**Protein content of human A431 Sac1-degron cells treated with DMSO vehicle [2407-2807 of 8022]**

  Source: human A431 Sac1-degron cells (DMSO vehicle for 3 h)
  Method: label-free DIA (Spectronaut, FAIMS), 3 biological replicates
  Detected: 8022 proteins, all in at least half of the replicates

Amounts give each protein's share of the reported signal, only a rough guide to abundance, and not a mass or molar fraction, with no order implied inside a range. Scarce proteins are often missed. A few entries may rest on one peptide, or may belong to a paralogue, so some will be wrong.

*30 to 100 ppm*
Actin-binding LIM protein 1 (ABLIM1) [O14639]; Long-chain-fatty-acid--CoA ligase 1 (ACSL1) [P33121]; Actin, cytoplasmic 1 (ACTB) [P60709]; Adenosine kinase (ADK) [P55263]; Proteasomal ubiquitin receptor ADRM1 (ADRM1) [Q16186]; Adenylosuccinate lyase (ADSL) [P30566]; Acylglycerol kinase, mitochondrial (AGK) [Q53H12]; Glycogen debranching enzyme (AGL) [P35573]; Guanidino acid hydrolase, mitochondrial (AGMAT) [Q9BSE5]; 1-acyl-sn-glycerol-3-phosphate acyltransferase epsilon (AGPAT5) [Q9NUQ2]; Agrin (AGRN) [O00468]; Protein ELYS (AHCTF1) [Q8WYP5]; A-kinase anchor protein 17A (AKAP17A) [Q02040]; Aldehyde dehydrogenase family 16 member A1 (ALDH16A1) [Q8IZ83]; E3 ubiquitin-protein ligase AMFR (AMFR) [Q9UKV5]; Anaphase-promoting complex subunit 7 (ANAPC7) [Q9UJX3]; Ankyrin repeat domain-containing protein 17 (ANKRD17) [O75179]; Acidic leucine-rich nuclear phosphoprotein 32 family member E (ANP32E) [Q9BTT0].
Annexin A8-like protein 1 (ANXA8L1) [Q5VT79]; Amyloid beta precursor like protein 2 (APLP2) [Q06481]; Arfaptin-1 (ARFIP1) [P53367]; Arfaptin-2 (ARFIP2) [P53365]; Rho GDP-dissociation inhibitor 2 (ARHGDIB) [P52566]; AT-rich interactive domain-containing protein 2 (ARID2) [Q68CP9]; ADP-ribosylation factor-like protein 6-interacting protein 4 (ARL6IP4) [Q66PJ3]; ADP-ribosylation factor-like protein 8A (ARL8A) [Q96BM9]; Plasma membrane calcium-transporting ATPase 1 (ATP2B1) [P20020]; V-type proton ATPase subunit S1 (ATP6AP1) [Q15904]; Renin receptor (ATP6AP2) [O75787]; V-type proton ATPase subunit E 1 (ATP6V1E1) [P36543]; V-type proton ATPase subunit G 1 (ATP6V1G1) [O75348]; ATP synthase mitochondrial F1 complex assembly factor 1 (ATPAF1) [Q5TC12]; Tyrosine-protein kinase receptor UFO (AXL) [P30530]; BRISC and BRCA1-A complex member 1 (BABAM1) [Q9NWV8]; B-cell CLL/lymphoma 7 protein family member B (BCL7B) [Q9BQE9]; Biliverdin reductase A (BLVRA) [P53004].
BolA-like protein 2 (BOLA2) [Q9H3K6]; Lys-63-specific deubiquitinase BRCC36 (BRCC3) [P46736]; Carbonic anhydrase 2 (CA2) [P00918]; Histone-arginine methyltransferase CARM1 (CARM1) [Q86X55]; Coiled-coil domain-containing protein 150 (CCDC150) [Q8NCX0]; PAT complex subunit CCDC47 (CCDC47) [Q96A33]; Thyroid transcription factor 1-associated protein 26 (CCDC59) [Q9P031]; Dynein regulatory complex subunit 2 (CCDC65) [Q8IXS2]; CD81 antigen (CD81) [P60033]; Cell division cycle protein 23 homolog (CDC23) [Q9UJX2]; Cdc42 effector protein 1 (CDC42EP1) [Q00587]; Cell division cycle-associated protein 3 (CDCA3) [Q99618]; Cyclin-dependent kinase 17 (CDK17) [Q00537]; Centrin-2 (CETN2) [P41208]; Chromodomain-helicase-DNA-binding protein 8 (CHD8) [Q9HCK8]; Charged multivesicular body protein 2b (CHMP2B) [Q9UQN3]; Charged multivesicular body protein 4b (CHMP4B) [Q9H444]; CDGSH iron-sulfur domain-containing protein 2 (CISD2) [Q8N5K1].
Citron Rho-interacting kinase (CIT) [O14578]; Polyribonucleotide 5'-hydroxyl-kinase Clp1 (CLP1) [Q92989]; N-acylneuraminate cytidylyltransferase (CMAS) [Q8NFW8]; CCR4-NOT transcription complex subunit 3 (CNOT3) [O75175]; Cytochrome c oxidase assembly factor 3 homolog, mitochondrial (COA3) [Q9Y2R0]; Cytochrome c oxidase assembly factor 4 homolog, mitochondrial (COA4) [Q9NYJ1]; Bifunctional coenzyme A synthase (COASY) [Q13057]; Coilin (COIL) [P38432]; Collagen alpha-1(IV) chain (COL4A1) [P02462]; Cytochrome c oxidase subunit 6A1, mitochondrial (COX6A1) [P12074]; Cyclic AMP-responsive element-binding protein 1 (CREB1) [P16220]; Crooked neck-like protein 1 (CRNKL1) [Q9BZJ0]; Cullin-2 (CUL2) [Q13617]; Pre-mRNA-splicing factor CWC22 homolog (CWC22) [Q9HCG8]; CXXC motif containing zinc binding protein (CZIB) [Q9NWV4]; Dolichyl-diphosphooligosaccharide--protein glycosyltransferase subunit DAD1 (DAD1) [P61803]; DDB1- and CUL4-associated factor 1 (DCAF1) [Q9Y4B6]; Discoidin, CUB and LCCL domain-containing protein 2 (DCBLD2) [Q96PD2].
dCTP pyrophosphatase 1 (DCTPP1) [Q9H773]; L-xylulose reductase (DCXR) [Q7Z4W1]; Probable ATP-dependent RNA helicase DDX52 (DDX52) [Q9Y2R4]; 2-oxoadipate dehydrogenase complex component E1 (DHTKD1) [Q96HY7]; ATP-dependent DNA/RNA helicase DHX36 (DHX36) [Q9H2U1]; Pre-mRNA-splicing factor ATP-dependent RNA helicase PRP16 (DHX38) [Q92620]; ATP-dependent RNA helicase DHX8 (DHX8) [Q14562]; DnaJ homolog subfamily A member 3, mitochondrial (DNAJA3) [Q96EY1]; DnaJ homolog subfamily B member 12 (DNAJB12) [Q9NXW2]; DnaJ homolog subfamily C member 13 (DNAJC13) [O75165]; Mitochondrial import inner membrane translocase subunit TIM14 (DNAJC19) [Q96DA6]; Dedicator of cytokinesis protein 7 (DOCK7) [Q96N67]; Enhancer of mRNA-decapping protein 3 (EDC3) [Q96F86]; Selenocysteine-specific elongation factor (EEFSEC) [P57772]; Etoposide-induced protein 2.4 homolog (EI24) [O14681]; Translation initiation factor eIF2B subunit epsilon (EIF2B5) [Q13144]; ER membrane protein complex subunit 6 (EMC6) [Q9BV81]; Endonuclease G, mitochondrial (ENDOG) [Q14249].
Epoxide hydrolase 1 (EPHX1) [P07099]; Epsin-1 (EPN1) [Q9Y6I3]; Epsin-2 (EPN2) [O95208]; Erlin-1 (ERLIN1) [O75477]; Electron transfer flavoprotein-ubiquinone oxidoreductase, mitochondrial (ETFDH) [Q16134]; Histone-lysine N-methyltransferase EZH2 (EZH2) [Q15910]; Protein FAM50A (FAM50A) [Q14320]; Protein FAM91A1 (FAM91A1) [Q658Y4]; Protein FAM98A (FAM98A) [Q8NCA5]; Farnesyl pyrophosphate synthase (FDPS) [P14324]; Ferrochelatase, mitochondrial (FECH) [P22830]; Peptidyl-prolyl cis-trans isomerase FKBP5 (FKBP5) [Q13451]; Protein flightless-1 homolog (FLII) [Q13045]; Fragile X messenger ribonucleoprotein 1 (FMR1) [Q06787]; Fos-related antigen 1 (FOSL1) [P15407]; UDP-glucose 4-epimerase (GALE) [Q14376]; Polypeptide N-acetylgalactosaminyltransferase 5 (GALNT5) [Q7Z7M9]; Glutaryl-CoA dehydrogenase, mitochondrial (GCDH) [Q92947].
Guanine deaminase (GDA) [Q9Y2T3]; Gem-associated protein 6 (GEMIN6) [Q8WXD5]; Ribosome-releasing factor 2, mitochondrial (GFM2) [Q969S9]; GDP-mannose 4,6 dehydratase (GMDS) [O60547]; Guanine nucleotide-binding protein-like 1 (GNL1) [P36915]; Golgin subfamily A member 5 (GOLGA5) [Q8TBA6]; Golgi membrane protein 1 (GOLM1) [Q8NBJ4]; Golgi phosphoprotein 3-like (GOLPH3L) [Q9H4A5]; G patch domain-containing protein 8 (GPATCH8) [Q9UKJ3]; GrpE protein homolog 2, mitochondrial (GRPEL2) [Q8TAA5]; Eukaryotic peptide chain release factor GTP-binding subunit ERF3B (GSPT2) [Q8IYD1]; Glycogen [starch] synthase, muscle (GYS1) [P13807]; Histone H1.1 (H1-1) [Q02539]; Protein HEXIM1 (HEXIM1) [O94992]; Protein HGH1 homolog (HGH1) [Q9BTY7]; Huntingtin-interacting protein 1 (HIP1) [O00291]; HLA class I histocompatibility antigen, B alpha chain (HLA-B) [P01889]; HLA class I histocompatibility antigen, alpha chain E (HLA-E) [P13747].
Hydroxymethylglutaryl-CoA lyase, mitochondrial (HMGCL) [P35914]; Heterogeneous nuclear ribonucleoprotein A1-like 3 (HNRNPA1L3) [A0A2R8Y4L2]; Heparan sulfate 2-O-sulfotransferase 1 (HS2ST1) [Q7LGA3]; Putative heat shock protein HSP 90-alpha A4 (HSP90AA4P) [Q58FG1]; Heat shock 70 kDa protein 4L (HSPA4L) [O95757]; Interferon-induced 35 kDa protein (IFI35) [P80217]; Interferon-induced protein with tetratricopeptide repeats 3 (IFIT3) [O14879]; Insulin-like growth factor-binding protein 3 (IGFBP3) [P17936]; Immunoglobulin heavy constant epsilon (IGHE) [P01854]; Scaffold protein ILK (ILK) [Q13418]; 2-hydroxyacyl-CoA lyase 2 (ILVBL) [A1L0T0]; U3 small nucleolar ribonucleoprotein protein IMP4 (IMP4) [Q96G21]; Inhibitor of growth protein 2 (ING2) [Q9H160]; Integrator complex subunit 2 (INTS2) [Q9H0H0]; Actin-binding protein IPP (IPP) [Q9Y573]; Interferon regulatory factor 2-binding protein 2 (IRF2BP2) [Q7Z5L9]; Isochorismatase domain-containing protein 2 (ISOC2) [Q96AB3]; Bifunctional arginine demethylase and lysyl-hydroxylase JMJD6 (JMJD6) [Q6NYC1].
Alpha-ketoglutarate dehydrogenase component 4 (KGD4) [P82909]; Kinesin-like protein KIF2C (KIF2C) [Q99661]; KIF-binding protein (KIFBP) [Q96EK5]; KRR1 small subunit processome component homolog (KRR1) [Q13601]; Keratin, type I cytoskeletal 15 (KRT15) [P19012]; Keratin, type I cytoskeletal 9 (KRT9) [P35527]; Kynurenine--oxoglutarate transaminase 3 (KYAT3) [Q6YP21]; Glutathione S-transferase LANCL1 (LANCL1) [O43813]; Lysosomal-associated transmembrane protein 4B (LAPTM4B) [Q86VI4]; La-related protein 7 (LARP7) [Q4G0J3]; Mitochondrial proton/calcium exchanger protein (LETM1) [O95202]; VIP36-like protein (LMAN2L) [Q9H0V9]; Leucyl-cystinyl aminopeptidase (LNPEP) [Q9UIQ6]; LON peptidase N-terminal domain and RING finger protein 1 (LONRF1) [Q17RB8]; Lysophosphatidylcholine acyltransferase 1 (LPCAT1) [Q8NF37]; DISP complex protein LRCH3 (LRCH3) [Q96II8]; Protein LSM12 (LSM12) [Q3MHD2]; LYR motif-containing protein 4 (LYRM4) [Q9HD34].
Microtubule-actin cross-linking factor 1, isoforms 1/2/3/4/5 (MACF1) [Q9UPN3]; Transcription factor MafF (MAFF) [Q9ULX9]; Lysosomal alpha-mannosidase (MAN2B1) [O00754]; Dual specificity mitogen-activated protein kinase kinase 1 (MAP2K1) [Q02750]; Ensconsin (MAP7) [Q14244]; Mitochondrial antiviral-signaling protein (MAVS) [Q7Z434]; Methyl-CpG-binding domain protein 2 (MBD2) [Q9UBB5]; Methyl-CpG-binding domain protein 3 (MBD3) [O95983]; Methylcrotonoyl-CoA carboxylase subunit alpha, mitochondrial (MCCC1) [Q96RQ3]; Calcium uniporter protein, mitochondrial (MCU) [Q8NE86]; Midasin (MDN1) [Q9NU22]; MTOR-associated protein MEAK7 (MEAK7) [Q6P9B6]; Mediator of RNA polymerase II transcription subunit 18 (MED18) [Q9BUE0]; Mitofusin-1 (MFN1) [Q8IWA4]; Mitotic deacetylase-associated SANT domain protein (MIDEAS) [Q6PJG2]; Multiple inositol polyphosphate phosphatase 1 (MINPP1) [Q9UNW1]; Myeloid leukemia factor 2 (MLF2) [Q15773]; Protein ENL (MLLT1) [Q03111].
Corrinoid adenosyltransferase MMAB (MMAB) [Q96EY8]; CDK-activating kinase assembly factor MAT1 (MNAT1) [P51948]; Myeloid cell nuclear differentiation antigen (MNDA) [P41218]; MOB kinase activator 1B (MOB1B) [Q7L9L4]; MORC family CW-type zinc finger protein 3 (MORC3) [Q14149]; Large ribosomal subunit protein uL1m (MRPL1) [Q9BYD6]; Large ribosomal subunit protein uL22m (MRPL22) [Q9NWU5]; Large ribosomal subunit protein uL24m (MRPL24) [Q96A35]; Large ribosomal subunit protein bL27m (MRPL27) [Q9P0M9]; Large ribosomal subunit protein uL4m (MRPL4) [Q9BYD3]; Large ribosomal subunit protein bL9m (MRPL9) [Q9BYD2]; Large ribosomal subunit protein mL65 (MRPS30) [Q9NP92]; Small ribosomal subunit protein uS9m (MRPS9) [P82933]; ATP synthase F(0) complex subunit a (MT-ATP6) [P00846]; Unconventional myosin-Id (MYO1D) [O94832]; Unconventional myosin-Vb (MYO5B) [Q9ULV0]; Nucleus accumbens-associated protein 1 (NACC1) [Q96RE7]; Nicotinate phosphoribosyltransferase (NAPRT) [Q6XQN6].
Neutral cholesterol ester hydrolase 1 (NCEH1) [Q6PIU2]; Nucleoporin NDC1 (NDC1) [Q9BTX1]; Protein NDRG1 (NDRG1) [Q92597]; NADH dehydrogenase [ubiquinone] 1 alpha subcomplex assembly factor 4 (NDUFAF4) [Q9P032]; NADH dehydrogenase [ubiquinone] 1 beta subcomplex subunit 5, mitochondrial (NDUFB5) [O43674]; Nectin-1 (NECTIN1) [Q15223]; Serine/threonine-protein kinase Nek9 (NEK9) [Q8TD19]; Negative elongation factor A (NELFA) [Q9H3P2]; Negative elongation factor B (NELFB) [Q8WX92]; Negative elongation factor C/D (NELFCD) [Q8IXH7]; Nuclear factor 1 C-type (NFIC) [P08651]; Protein NipSnap homolog 3A (NIPSNAP3A) [Q9UFN0]; NACHT, LRR and PYD domains-containing protein 2 (NLRP2) [Q9NX02]; Nucleolar complex protein 3 homolog (NOC3L) [Q8WTT2]; Polynucleotide 5'-hydroxyl-kinase NOL9 (NOL9) [Q5SY16]; Neurogenic locus notch homolog protein 2 (NOTCH2) [Q04721]; NPC intracellular cholesterol transporter 1 (NPC1) [O15118]; Nuclear receptor-binding protein (NRBP1) [Q9UHY1].
Nardilysin (NRDC) [O43847]; Cytosolic 5'-nucleotidase 3A (NT5C3A) [Q9H0P0]; Nucleoporin NUP188 (NUP188) [Q5SRE5]; Nuclear valosin-containing protein-like (NVL) [O15381]; Occludin (OCLN) [Q16625]; Protein O-GlcNAcase (OGA) [O60502]; Oxysterol-binding protein 1 (OSBP) [P22059]; Oxysterol-binding protein-related protein 11 (OSBPL11) [Q9BXB4]; Deubiquitinase OTUD6B (OTUD6B) [Q8N6M0]; Oxidoreductase NAD-binding domain-containing protein 1 (OXNAD1) [Q96HP4]; P2X purinoceptor 6 (P2RX6) [O15547]; Prolyl 3-hydroxylase 2 (P3H2) [Q8IVL5]; Polyadenylate-binding protein 5 (PABPC5) [Q96DU9]; Platelet-activating factor acetylhydrolase IB subunit beta (PAFAH1B1) [P43034]; Palladin (PALLD) [Q8WX93]; Protein RRP5 homolog (PDCD11) [Q14690]; Peptide deformylase, mitochondrial (PDF) [Q9HBH1]; Platelet-derived growth factor D (PDGFD) [Q9GZP0].
Pyruvate dehydrogenase phosphatase regulatory subunit, mitochondrial (PDPR) [Q8NCN5]; Phosphoribosylformylglycinamidine synthase (PFAS) [O15067]; ATP-dependent 6-phosphofructokinase, liver type (PFKL) [P17858]; 6-phosphogluconate dehydrogenase, decarboxylating (PGD) [P52209]; Phosphoacetylglucosamine mutase (PGM3) [O95394]; PHD finger protein 14 (PHF14) [O94880]; Phosphatidylinositol 4-kinase alpha (PI4KA) [P42356]; GPI-anchor transamidase component PIGS (PIGS) [Q96S52]; Phosphatidylinositol 3-kinase regulatory subunit alpha (PIK3R1) [P27986]; Serine/threonine-protein kinase N2 (PKN2) [Q16513]; 1-phosphatidylinositol 4,5-bisphosphate phosphodiesterase beta-3 (PLCB3) [Q01970]; 1-phosphatidylinositol 4,5-bisphosphate phosphodiesterase delta-3 (PLCD3) [Q8N3E9]; Plasminogen receptor (KT) (PLGRKT) [Q9HBL7]; Phosphomannomutase 2 (PMM2) [O15305]; Suppressor of SWI4 1 homolog (PPAN) [Q9NQ55]; Serine/threonine-protein phosphatase with EF-hands 2 (PPEF2) [O14830]; Liprin-beta-1 (PPFIBP1) [Q86W92]; Neurabin-2 (PPP1R9B) [Q96SB3].
Serine/threonine-protein phosphatase 2A 65 kDa regulatory subunit A beta isoform (PPP2R1B) [P30154]; Protein phosphatase 3 catalytic subunit alpha (PPP3CA) [Q08209]; Serine/threonine-protein phosphatase 4 regulatory subunit 1 (PPP4R1) [Q8TF05]; Serine/threonine-protein phosphatase 4 regulatory subunit 4 (PPP4R4) [Q6NUP7]; Serine/threonine-protein phosphatase 6 regulatory subunit 1 (PPP6R1) [Q9UPN7]; Lysosomal Pro-X carboxypeptidase (PRCP) [P42785]; DNA primase small subunit (PRIM1) [P49642]; cAMP-dependent protein kinase catalytic subunit alpha (PRKACA) [P17612]; Proline and serine-rich protein 2 (PROSER2) [Q86WR7]; Peripherin-2 (PRPH2) [P23942]; Phosphoribosyl pyrophosphate synthase-associated protein 2 (PRPSAP2) [O60256]; Proteasome subunit beta type-9 (PSMB9) [P28065]; Proteasome inhibitor PI31 subunit (PSMF1) [Q92530]; Phosphoserine phosphatase (PSPH) [P78330]; Protein prenyltransferase alpha subunit repeat-containing protein 1 (PTAR1) [Q7Z6K3]; Polypyrimidine tract-binding protein 2 (PTBP2) [Q9UKA9]; Prostaglandin E synthase 2 (PTGES2) [Q9H7Z7]; Prothymosin alpha (PTMA) [P06454].
Tyrosine-protein phosphatase non-receptor type 2 (PTPN2) [P17706]; Peptidyl-tRNA hydrolase 2, mitochondrial (PTRH2) [Q9Y3E5]; Glutamyl-tRNA(Gln) amidotransferase subunit A, mitochondrial (QRSL1) [Q9H0R6]; Queuine tRNA-ribosyltransferase accessory subunit 2 (QTRT2) [Q9H974]; Rab11 family-interacting protein 1 (RAB11FIP1) [Q6WKZ4]; Ras-related protein Rab-43 (RAB43) [Q86YS6]; Ras-related protein Rab-9A (RAB9A) [P51151]; Geranylgeranyl transferase type-2 subunit beta (RABGGTB) [P53611]; Ribosomal biogenesis factor (RBIS) [Q8N0T1]; RNA-binding protein 26 (RBM26) [Q5T8P6]; RNA-binding protein 42 (RBM42) [Q9BTD8]; RNA-binding protein 6 (RBM6) [P78332]; Reticulocalbin-2 (RCN2) [Q14257]; Retinol dehydrogenase 10 (RDH10) [Q8IZV5]; Receptor expression-enhancing protein 5 (REEP5) [Q00765]; Rho-related GTP-binding protein RhoB (RHOB) [P62745]; Telomere-associated protein RIF1 (RIF1) [Q5UIP0]; Prorelaxin H1 (RLN1) [P04808].
RING finger protein 150 (RNF150) [Q9ULK6]; Protein XRP2 (RP2) [O75695]; Ribose-5-phosphate isomerase (RPIA) [P49247]; Ribonuclease P protein subunit p14 (RPP14) [O95059]; Regulation of nuclear pre-mRNA domain-containing protein 2 (RPRD2) [Q5VT52]; Active regulator of SIRT1 (RPS19BP1) [Q86WX3]; Lysine-specific demethylase 9 (RSBN1) [Q5VWQ0]; Ras suppressor protein 1 (RSU1) [Q15404]; NAD(P)H oxidoreductase RTN4IP1, mitochondrial (RTN4IP1) [Q8WWV3]; Protein S100-P (S100P) [P25815]; Protein SAAL1 (SAAL1) [Q96ER3]; Histone deacetylase complex subunit SAP130 (SAP130) [Q9H0E3]; Protein SCAF11 (SCAF11) [Q99590]; SR-related and CTD-associated factor 8 (SCAF8) [Q9UPN6]; Secretory carrier-associated membrane protein 3 (SCAMP3) [O14828]; Lysosome membrane protein 2 (SCARB2) [Q14108]; Stearoyl-CoA desaturase (SCD) [O00767]; Secernin-1 (SCRN1) [Q12765].
Protein SEC13 homolog (SEC13) [P55735]; Protein transport protein Sec24B (SEC24B) [O95487]; Septin-10 (SEPTIN10) [Q9P0V9]; Leukocyte elastase inhibitor (SERPINB1) [P30740]; Plasminogen activator inhibitor 1 (SERPINE1) [P05121]; Splicing factor 3B subunit 4 (SF3B4) [Q15427]; Splicing factor, suppressor of white-apricot homolog (SFSWAP) [Q12872]; Sphingosine-1-phosphate lyase 1 (SGPL1) [O95470]; Small G protein signaling modulator 2 (SGSM2) [O43147]; SHC SH2 domain-binding protein 1 (SHCBP1) [Q8NEM2]; Serine hydroxymethyltransferase, cytosolic (SHMT1) [P34896]; E3 ubiquitin-protein ligase SHPRH (SHPRH) [Q149N8]; Solute carrier family 45 member 4 (SLC45A4) [Q5BKX6]; Cystine/glutamate transporter (SLC7A11) [Q9UPY5]; Sphingomyelin phosphodiesterase 4 (SMPD4) [Q9NXE4]; Synaptosomal-associated protein 23 (SNAP23) [O00161]; Sorting nexin-1 (SNX1) [Q13596]; Sorting nexin-12 (SNX12) [Q9UMY4].
Sorting nexin-6 (SNX6) [Q9UNH7]; Sorting nexin-9 (SNX9) [Q9Y5X1]; Nuclear body protein SP140-like protein (SP140L) [Q9H930]; C-Jun-amino-terminal kinase-interacting protein 4 (SPAG9) [O60271]; Cytospin-B (SPECC1) [Q5M775]; Msx2-interacting protein (SPEN) [Q96T58]; SRSF protein kinase 1 (SRPK1) [Q96SB4]; Sulfiredoxin-1 (SRXN1) [Q9BYN0]; STAM-binding protein (STAMBP) [O95630]; StAR-related lipid transfer protein 7, mitochondrial (STARD7) [Q9NQZ5]; Striatin-4 (STRN4) [Q9NRL3]; Dolichyl-diphosphooligosaccharide--protein glycosyltransferase subunit STT3B (STT3B) [Q8TCJ2]; SURP and G-patch domain-containing protein 1 (SUGP1) [Q8IWZ8]; SUN domain-containing protein 1 (SUN1) [O94901]; Synapse-associated protein 1 (SYAP1) [Q96A49]; Pre-mRNA-splicing factor SYF2 (SYF2) [O95926]; Synaptophysin-like protein 1 (SYPL1) [Q16563]; Protein TASOR (TASOR) [Q9UK61].
Testis-expressed protein 10 (TEX10) [Q9NXF1]; Dimethyladenosine transferase 1, mitochondrial (TFB1M) [Q8WVM0]; Dimethyladenosine transferase 2, mitochondrial (TFB2M) [Q9H5Q4]; Thimet oligopeptidase (THOP1) [P52888]; Metalloproteinase inhibitor 1 (TIMP1) [P01033]; Translation machinery-associated protein 16 (TMA16) [Q96EY4]; Transmembrane emp24 domain-containing protein 4 (TMED4) [Q7Z7H5]; Putative divalent cation/proton antiporter TMEM165 (TMEM165) [Q9HC07]; Transmembrane protein 223 (TMEM223) [A0PJW6]; Thioredoxin-related transmembrane protein 2 (TMX2) [Q9Y320]; Protein disulfide-isomerase TMX3 (TMX3) [Q96JJ7]; Tumor necrosis factor receptor superfamily member 21 (TNFRSF21) [O75509]; Tonsoku-like protein (TONSL) [Q96HA7]; Torsin-1A-interacting protein 1 (TOR1AIP1) [Q5JTV8]; TOX high mobility group box family member 4 (TOX4) [O94842]; Tumor protein p73 (TP73) [O15350]; Tripeptidyl-peptidase 1 (TPP1) [O14773]; TraB domain-containing protein (TRABD) [Q9H4I3].
TP53-regulated inhibitor of apoptosis 1 (TRIAP1) [O43715]; Pachytene checkpoint protein 2 homolog (TRIP13) [Q15645]; Telomerase RNA component interacting RNase (TRIR) [Q9BQ61]; tRNA (uracil-5-)-methyltransferase homolog A (TRMT2A) [Q8IZ69]; Mitochondrial tRNA-specific 2-thiouridylase 1 (TRMU) [O75648]; Ubiquitin-conjugating enzyme E2 D2 (UBE2D2) [P62837]; Ubiquitin-conjugating enzyme E2 G2 (UBE2G2) [P60604]; Ubiquitin-conjugating enzyme E2 K (UBE2K) [P61086]; Ubiquitin-like domain-containing CTD phosphatase 1 (UBLCP1) [Q8WVY7]; E3 ubiquitin-protein ligase UBR4 (UBR4) [Q5T4S7]; UBX domain-containing protein 2B (UBXN2B) [Q14CS0]; Uridine-cytidine kinase 1 (UCK1) [Q9HA47]; Uridine-cytidine kinase 2 (UCK2) [Q9BZX2]; UTP--glucose-1-phosphate uridylyltransferase (UGP2) [Q16851]; Uracil-DNA glycosylase (UNG) [P13051]; Uroporphyrinogen decarboxylase (UROD) [P06132]; Upstream stimulatory factor 2 (USF2) [Q15853]; Ubiquitin carboxyl-terminal hydrolase 36 (USP36) [Q9P275].
Utrophin (UTRN) [P46939]; Vesicle-associated membrane protein 7 (VAMP7) [P51809]; Vang-like protein 1 (VANGL1) [Q8TAA9]; Synaptic vesicle membrane protein VAT-1 homolog (VAT1) [Q99536]; Vacuolar protein sorting-associated protein 11 homolog (VPS11) [Q9H270]; Vacuolar protein sorting-associated protein 33A (VPS33A) [Q96AX1]; Serine/threonine-protein kinase VRK1 (VRK1) [Q99986]; WW domain-containing adapter protein with coiled-coil (WAC) [Q9BTA9]; Wings apart-like protein homolog (WAPL) [Q7Z5K2]; Actin-binding protein WASF2 (WASF2) [Q9Y6W5]; WD repeat and FYVE domain-containing protein 1 (WDFY1) [Q8IWB7]; WD repeat domain phosphoinositide-interacting protein 3 (WDR45B) [Q5MNZ6]; DNA repair protein XRCC4 (XRCC4) [Q13426]; Protein YIPF3 (YIPF3) [Q9GZM5]; Zinc finger and BTB domain-containing protein 7A (ZBTB7A) [O95365]; Zinc finger CCCH domain-containing protein 11A (ZC3H11A) [O75152]; MYND-type zinc finger-containing chromatin reader ZMYND8 (ZMYND8) [Q9ULU4]; Zinc finger protein 148 (ZNF148) [Q9UQR1].
Zinc finger protein 219 (ZNF219) [Q9P2Y4]; Zinc finger protein 706 (ZNF706) [Q9Y5V0]; Zinc finger protein 79 (ZNF79) [Q15937]; Zinc finger HIT domain-containing protein 3 (ZNHIT3) [Q15649]; Box C/D snoRNA protein 1 (ZNHIT6) [Q9NWK9].